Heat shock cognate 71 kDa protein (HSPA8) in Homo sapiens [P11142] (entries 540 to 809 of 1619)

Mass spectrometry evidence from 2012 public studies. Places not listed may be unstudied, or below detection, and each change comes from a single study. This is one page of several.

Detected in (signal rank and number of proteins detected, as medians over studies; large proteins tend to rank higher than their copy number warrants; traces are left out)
* QBI-293 cells | rank 39 of 7000 (1 study)
* A549 cells (Homo sapiens with Human adenovirus C serotype 5) | rank 35 of 5600 (1 study)
* skin-derived mast cells | rank 30 of 4100 (1 study)
* breast tumor | rank 27 of 3200 (9 studies, middle half 26 to 44)
* conventional CD4+ T cells | rank 26 of 3000 (1 study)
* T24 cells | rank 32 of 4400 (4 studies, 9 to 610)
* intestinal organoid monolayers (Homo sapiens with microbial community) | rank 38 of 6300 (1 study)
* cardiac fibroblasts | rank 27 of 3200 (2 studies, 25 to 29)
* BJ fibroblasts | rank 24 of 2500 (1 study)
* Mast97 cells | rank 45 of 8700 (1 study)
* microglia | rank 41 of 7200 (1 study)
* umbilical vein endothelial cells | rank 31 of 4100 (6 studies, 11 to 58)
* LN-18 cells | rank 23 of 2300 (1 study)
* iPSC-derived microglia | rank 34 of 4800 (4 studies, 10 to 66)
* epithelial cells | rank 26 of 2900 (1 study)
* naive B cells | rank 28 of 3300 (2 studies, 17 to 39)
* acute myeloid leukemia cells | rank 32 of 4300 (1 study)
* maternal-fetal contact region | rank 17 of 1200 (1 study)
* naive T cells | rank 36 of 5400 (1 study)
* diffuse intrinsic pontine glioma cells | rank 25 of 2600 (1 study)
* pancreatic tumor | rank 35 of 5100 (4 studies, 23 to 50)
* AML cells | rank 38 of 6000 (3 studies, 5 to 220)
* melanoma | rank 42 of 7300 (3 studies, 5 to 73)
* myoblasts | rank 26 of 2700 (2 studies, 18 to 33)
* Huh7 cells (Homo sapiens with Zika virus) | rank 21 of 1800 (1 study)
* CD8+ T cells | rank 24 of 2400 (4 studies, 11 to 36)
* glioblastoma | rank 29 of 3400 (8 studies, middle half 19 to 29)
* SK-BR-3 cells | rank 37 of 5600 (3 studies, 26 to 57)
* CD4+CCR6+ T cells | rank 35 of 5000 (1 study)
* SNU-475 cells | rank 16 of 1000 (1 study)
* CD4+ T cells | rank 26 of 2700 (5 studies, 12 to 40)
* coronary artery smooth muscle cells | rank 32 of 4000 (1 study)
* gingival epithelial cells | rank 17 of 1100 (1 study)
* HPAC cells | rank 25 of 2400 (3 studies, 15 to 30)
* brain organoids (Homo sapiens with Oropouche virus) | rank 37 of 5200 (1 study)
* Caki-1 cells | rank 24 of 2200 (3 studies, 10 to 130)
* pancreatic islets | rank 35 of 4700 (3 studies, 16 to 42)
* BT40 cells | rank 35 of 4600 (1 study)
* occipital cortex | rank 32 of 3800 (1 study)
* AML blasts | rank 40 of 5800 (2 studies, 28 to 51)
* metastatic tumor | rank 24 of 2100 (1 study)
* bone marrow reticulocytes | rank 22 of 1700 (1 study)
* iPSC-derived skeletal muscle cells | rank 18 of 1200 (1 study)
* HFE145 cells | rank 26 of 2400 (1 study)
* cerebellar cortex | rank 18 of 1100 (2 studies, 16 to 20)
* chronic lymphocytic leukemia cells | rank 33 of 3800 (3 studies, 16 to 67)
* cerebellar white matter | rank 16 of 890 (1 study)
* intestinal epithelial cell monolayers | rank 40 of 5500 (1 study)
* kidney tubulointerstitium | rank 45 of 6800 (1 study)
* bone marrow stromal cells | rank 29 of 2800 (2 studies, 27 to 31)
* 1411H cells | rank 25 of 2100 (1 study)
* VL-17A cells | rank 43 of 6100 (1 study)
* striatum | rank 16 of 840 (1 study)
* temporal lobe | rank 34 of 3800 (1 study)
* bone marrow mesenchymal stem cells | rank 35 of 4000 (3 studies, 26 to 39)
* ARPE-19 cells | rank 45 of 6600 (2 studies, 43 to 47)
* vertebra | rank 42 of 5700 (1 study)
* stem cell-derived cardiomyocyte aggregates | rank 35 of 4000 (1 study)
* Huh7 xenograft tumor (Homo sapiens with Mus musculus) | rank 37 of 4400 (1 study)
* spinal cord | rank 16 of 820 (1 study)
* coronary artery endothelial cells | rank 31 of 3100 (3 studies, 28 to 39)
* parietal cortex | rank 34 of 3700 (1 study)
* H292 cells | rank 23 of 1700 (1 study)
* brain | rank 35 of 3800 (7 studies, 6 to 49)
* lung tumor | rank 39 of 4700 (5 studies, 35 to 52)
* cardiac endothelial cells | rank 52 of 8400 (1 study)
* kidney tubules | rank 40 of 5000 (1 study)
* 3D bone model | rank 33 of 3300 (1 study)
* NCM460 cells | rank 21 of 1300 (1 study)
* RMG-1 cells | rank 29 of 2500 (1 study)
* myoblasts (Homo sapiens with Zika virus) | rank 33 of 3300 (1 study)
* memory T cells | rank 43 of 5500 (1 study)
* bone marrow mesenchymal progenitor cells | rank 34 of 3500 (1 study)
* aortic smooth muscle cells | rank 42 of 5300 (1 study)
* double-positive cells | rank 44 of 5800 (1 study)
* neurons | rank 44 of 5800 (1 study)
* kidney organoids | rank 36 of 3800 (2 studies, 28 to 44)
* testicular peritubular cells | rank 20 of 1200 (1 study)
* Huh7 cells (Homo sapiens with MERS coronavirus) | rank 49 of 6900 (1 study)
* adrenal gland | rank 47 of 6300 (3 studies, 40 to 83)
* low-density neutrophils | rank 34 of 3200 (1 study)
* differentiated SH-SY5Y cells | rank 22 of 1300 (1 study)
* liver endothelial cells | rank 56 of 8400 (1 study)
* MAST109 cells | rank 57 of 8700 (1 study)
* cardiac organoids | rank 45 of 5200 (2 studies, 31 to 59)
* oral squamous cell carcinoma | rank 42 of 4600 (1 study)
* SGBS preadipocytes | rank 32 of 2600 (1 study)
* olfactory neuroepithelial cells | rank 34 of 2900 (1 study)
* hepatocyte-like cells | rank 36 of 3300 (1 study)
* SK-HEP-1 cells | rank 38 of 3600 (1 study)
* PEO1 cells | rank 50 of 6300 (1 study)
* brainstem | rank 40 of 4000 (1 study)
* CFPAC-1 cells | rank 30 of 2200 (2 studies, 29 to 30)
* blood outgrowth endothelial cells | rank 58 of 8300 (1 study)
* epithelium overlying fibroblastic foci | rank 32 of 2500 (1 study)
* internal thoracic artery endothelial cells | rank 35 of 3000 (1 study)
* osteoblasts | rank 54 of 7100 (1 study)
* testis | rank 40 of 3900 (2 studies, 21 to 59)
* NUGC-4 cells | rank 31 of 2300 (1 study)
* endometrial organoids | rank 21 of 1100 (1 study)
* alveolar type 2 epithelial cells | rank 33 of 2600 (1 study)
* SCC-25 cells | rank 37 of 3300 (1 study)
* WM989-A6-G3 cells | rank 11 of 280 (1 study)
* medial ganglionic eminence | rank 18 of 760 (1 study)
* substantia nigra | rank 37 of 3200 (4 studies, 17 to 67)
* tumor-associated macrophages | rank 44 of 4700 (2 studies, 23 to 66)
* Purkinje cells | rank 38 of 3400 (1 study)
* subplate | rank 19 of 830 (1 study)
* proximal tubular epithelial cells | rank 53 of 6400 (1 study)
* LGG275 astrocytoma cells | rank 49 of 5300 (1 study)
* SW1710 cells | rank 34 of 2500 (1 study)
* anterior lens capsule | rank 50 of 5500 (1 study)
* bone marrow mesenchymal stromal cells | rank 48 of 4800 (2 studies, 28 to 67)
* AMO-1 cells | rank 43 of 3900 (2 studies, 10 to 76)
* bone marrow | rank 42 of 3800 (2 studies, 26 to 59)
* cerebellum | rank 42 of 3700 (5 studies, 32 to 53)
* olfactory bulb | rank 38 of 3000 (2 studies, 22 to 54)
* cancer-associated fibroblasts | rank 56 of 6700 (2 studies, 38 to 75)
* UMRC-2 cells | rank 34 of 2400 (1 study)
* ascending colon | rank 33 of 2300 (1 study)
* prostate cancer organoids | rank 59 of 7100 (1 study)
* reticulocytes | rank 24 of 1200 (1 study)
* high-grade glioma | rank 42 of 3500 (2 studies, 29 to 54)
* jejunal enteroids | rank 58 of 6700 (1 study)
* organotypic epidermis | rank 58 of 6700 (1 study)
* MKN45 cells | rank 35 of 2400 (1 study)
* endometrium | rank 45 of 4000 (1 study)
* monocyte-derived macrophages | rank 42 of 3400 (11 studies, middle half 18 to 53)
* cytotrophoblast progenitor cells | rank 39 of 2900 (1 study)
* astrocytes (Homo sapiens with Severe acute respiratory syndrome coronavirus 2) | rank 54 of 5600 (1 study)
* KCNR cells | rank 68 of 8700 (1 study)
* monocytes (Homo sapiens with Zika virus) | rank 39 of 2800 (1 study)
* platelets | rank 41 of 3100 (7 studies, 13 to 110)
* valve interstitial cells | rank 64 of 7600 (1 study)
* frontal lobe | rank 40 of 3000 (1 study)
* myotubes | rank 37 of 2500 (3 studies, 20 to 69)
* astrocytes (Homo sapiens with Human immunodeficiency virus 1 with Severe acute respiratory syndrome coronavirus 2) | rank 55 of 5600 (1 study)
* intrahepatic cholangiocarcinoma cell lines | rank 38 of 2700 (1 study)
* mesangial cells | rank 61 of 6800 (1 study)
* intestinal organoids | rank 26 of 1200 (2 studies, 15 to 36)
* left atrium | rank 54 of 5300 (1 study)
* cortex-derived Silk-Ovarioids | rank 18 of 580 (1 study)
* Tig120 fibroblasts | rank 44 of 3500 (1 study)
* Huh7 cells (Homo sapiens with Dengue virus) | rank 32 of 1800 (1 study)
* colon mucosa | rank 46 of 3700 (4 studies, 42 to 92)
* MCF7-TR cells | rank 27 of 1300 (1 study)
* rectal cancer | rank 48 of 4000 (1 study)
* proximal colon | rank 30 of 1600 (1 study)
* CuFi-5 cells | rank 47 of 3700 (1 study)
* articular chondrocytes | rank 49 of 4000 (2 studies, 33 to 65)
* thyroid gland | rank 49 of 4000 (3 studies, 46 to 67)
* monocytes | rank 42 of 2900 (4 studies, 29 to 53)
* HFFF2 cells | rank 64 of 6700 (1 study)
* foreskin fibroblasts | rank 43 of 3000 (3 studies, 19 to 63)
* medulla-derived Silk-Ovarioids | rank 19 of 580 (1 study)
* epidermal keratinocytes | rank 43 of 2900 (3 studies, 30 to 45)
* HEK293A cells | rank 53 of 4400 (1 study)
* myospheres | rank 40 of 2500 (1 study)
* distal colon | rank 32 of 1600 (1 study)
* medulla oblongata | rank 44 of 2900 (1 study)
* VM-Cub-1 cells | rank 40 of 2400 (1 study)
* colorectal adenoma | rank 59 of 5200 (2 studies, 57 to 61)
* colorectal tumor | rank 52 of 4000 (5 studies, 21 to 67)
* left ventricle | rank 62 of 5600 (4 studies, 47 to 120)
* kidney cortex | rank 46 of 3100 (3 studies, 27 to 60)
* ileum | rank 49 of 3500 (1 study)
* Hs68 cells | rank 28 of 1200 (1 study)
* lateral ganglionic eminence | rank 23 of 770 (1 study)
* pleura | rank 62 of 5500 (1 study)
* C3A cells | rank 49 of 3400 (1 study)
* right atrium | rank 60 of 5200 (2 studies, 50 to 71)
* circulating osteoprogenitor cells | rank 45 of 2900 (1 study)
* endometrial stromal cells | rank 30 of 1300 (1 study)
* esophagus | rank 44 of 2800 (6 studies, 26 to 140)
* adipocytes | rank 52 of 3700 (2 studies, 32 to 72)
* endothelial cells | rank 44 of 2700 (2 studies, 37 to 51)
* skin organoid epidermis | rank 72 of 7100 (1 study)
* intermediate monocytes | rank 55 of 4100 (1 study)
* epidermis | rank 37 of 1900 (5 studies, 17 to 63)
* skeletal muscle organoids | rank 26 of 920 (1 study)
* dorsal subventricular zone | rank 24 of 770 (1 study)
* skin mast cells | rank 47 of 2900 (1 study)
* thoracic aorta | rank 72 of 6800 (1 study)
* uterine fluid | rank 43 of 2400 (1 study)
* MFM223 and MDA-MB-231 cells | rank 73 of 6900 (1 study)
* 3D intestinal model | rank 29 of 1100 (1 study)
* limbal epithelial stem cells | rank 57 of 4100 (1 study)
* pelvis | rank 66 of 5400 (1 study)
* paraganglioma | rank 53 of 3500 (1 study)
* sensorimotor cortex | rank 52 of 3200 (1 study)
* esophageal epithelium | rank 46 of 2500 (1 study)
* HCA2 fibroblasts | rank 41 of 2000 (1 study)
* exocrine pancreas | rank 70 of 5800 (2 studies, 33 to 110)
* Expi293F cells | rank 54 of 3400 (1 study)
* middle temporal gyrus | rank 53 of 3200 (1 study)
* alveoli | rank 35 of 1400 (1 study)
* 3D intestinal model (Homo sapiens with Entamoeba histolytica) | rank 33 of 1200 (1 study)
* type 2 skeletal muscle fibers | rank 41 of 1900 (1 study)
* anus | rank 48 of 2600 (1 study)
* white matter | rank 42 of 2000 (6 studies, 17 to 120)
* endothelial colony forming cells | rank 87 of 8300 (1 study)
* HepaRG cells | rank 45 of 2200 (3 studies, 29 to 160)
* type 1 skeletal muscle fibers | rank 42 of 1900 (1 study)
* cultured adipocytes | rank 75 of 6000 (1 study)
* HBLAK cells | rank 48 of 2400 (1 study)
* thrombus | rank 42 of 1800 (2 studies, 40 to 43)
* retina | rank 64 of 4100 (2 studies, 27 to 100)
* craniopharyngioma | rank 60 of 3600 (1 study)
* terminal ileum | rank 39 of 1500 (1 study)
* head and neck squamous cell carcinoma tumor | rank 96 of 9200 (1 study)
* interventricular septum | rank 74 of 5400 (1 study)
* amygdala | rank 42 of 1700 (1 study)
* skin tumor | rank 60 of 3500 (2 studies, 54 to 67)
* B cells | rank 55 of 2900 (3 studies, 35 to 56)
* blood platelets | rank 45 of 1900 (3 studies, 39 to 48)
* liver spheroids | rank 62 of 3700 (2 studies, 41 to 84)
* adipose tissue mast cells | rank 56 of 3000 (1 study)
* HSC-6 cells | rank 59 of 3200 (1 study)
* prostate | rank 54 of 2500 (5 studies, 25 to 64)
* brain parenchyma | rank 26 of 570 (1 study)
* MSTO-211H spheroids | rank 21 of 360 (1 study)
* motor cortex | rank 62 of 3000 (1 study)
* bile duct | rank 59 of 2800 (2 studies)
* placental villi | rank 64 of 3200 (1 study)
* placenta | rank 45 of 1600 (3 studies, 15 to 49)
* tonsil | rank 69 of 3600 (2 studies, 40 to 98)
* left atrial appendage | rank 54 of 2200 (1 study)
* lung airway cells | rank 45 of 1500 (1 study)
* neutrophils | rank 63 of 2900 (5 studies, 44 to 1300)
* stratum corneum | rank 70 of 3500 (1 study)
* placental villi (Homo sapiens with Zika virus) | rank 67 of 3200 (1 study)
* iris | rank 63 of 2800 (1 study)
* temporal cortex | rank 84 of 4800 (2 studies, 52 to 120)
* cartilage chondrocytes | rank 67 of 3100 (1 study)
* cerebral arteries | rank 25 of 430 (1 study)
* meningioma | rank 40 of 1100 (3 studies, 40 to 44)
* melanoma tumor | rank 64 of 2700 (1 study)
* gingival crevicular fluid (Homo sapiens with microbial community) | rank 61 of 2500 (1 study)
* kidney | rank 64 of 2700 (10 studies, middle half 42 to 140)
* iPSC-derived midbrain dopaminergic neurons | rank 100 of 6800 (2 studies, 33 to 170)
* glomerulus | rank 50 of 1600 (6 studies, 33 to 69)
* tubulointerstitium | rank 45 of 1300 (1 study)
* fibroblastic foci | rank 57 of 2000 (2 studies, 56 to 58)
* colon | rank 67 of 2700 (11 studies, middle half 51 to 88)
* tumor interstitial fluid | rank 48 of 1400 (2 studies, 44 to 51)
* pancreas | rank 65 of 2600 (7 studies, 43 to 530)
* HCT-15 cells | rank 98 of 5900 (2 studies, 14 to 180)
* soleus muscle | rank 88 of 4700 (2 studies, 86 to 91)
* myocardium | rank 69 of 2800 (1 study)
* lung | rank 72 of 3100 (11 studies, middle half 49 to 78)
* brain capillary | rank 26 of 390 (1 study)
* liver | rank 90 of 4700 (21 studies, middle half 75 to 120)
* synovial fibroblasts | rank 63 of 2200 (3 studies, 9 to 87)
* red blood cells | rank 30 of 490 (9 studies, middle half 22 to 36)
* heart left ventricle | rank 76 of 3100 (5 studies, 31 to 120)
* gastric tumor tissue immune cells | rank 56 of 1600 (1 study)
* skeletal muscle fibers | rank 65 of 2200 (7 studies, 44 to 150)
* ovary | rank 86 of 3600 (2 studies, 62 to 110)
* small intestine epithelium | rank 43 of 890 (1 study)
* glomeruli | rank 41 of 790 (5 studies, 24 to 83)
* mature scar | rank 55 of 1400 (1 study)
* bronchoalveolar lavage fluid | rank 63 of 1800 (5 studies, 41 to 99)
* pelvis bone marrow | rank 110 of 5500 (1 study)
* synovial membrane | rank 120 of 7000 (1 study)
* K029A cells | rank 120 of 6600 (1 study)
* skeletal muscle | rank 68 of 2100 (17 studies, middle half 62 to 100)
* gastric tumor tissue | rank 57 of 1500 (1 study)
* lung alveoli | rank 61 of 1700 (1 study)
* primary hepatocytes | rank 100 of 4900 (3 studies, 100 to 210)
* nasal mucosa | rank 74 of 2400 (2 studies, 65 to 83)